Title: rpsD, Small ribosomal subunit protein uS4 in Francisella tularensis

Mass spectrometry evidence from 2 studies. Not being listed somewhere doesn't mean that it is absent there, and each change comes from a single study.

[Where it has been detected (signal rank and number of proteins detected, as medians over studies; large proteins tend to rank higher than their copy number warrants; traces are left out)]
cultured cells | #39 of 1300 (1 study)

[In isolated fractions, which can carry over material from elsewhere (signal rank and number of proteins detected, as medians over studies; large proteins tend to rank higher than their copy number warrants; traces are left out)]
cultured cells, membranes | #24 of 1100 (1 study)

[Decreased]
lpxD1 null mutant vs wild type, both at 18 °C — membrane-enriched fraction of Francisella tularensis subsp. novicida U112 cultures — 1.6× (n=3)
lpxD1 null mutant vs wild type, both at 21 °C — membrane-enriched fraction of Francisella tularensis subsp. novicida U112 cultures — 2.1× (n=3)
lpxD1 null mutant vs wild type, both at 25 °C — membrane-enriched fraction of Francisella tularensis subsp. novicida U112 cultures — 2.2× (n=3)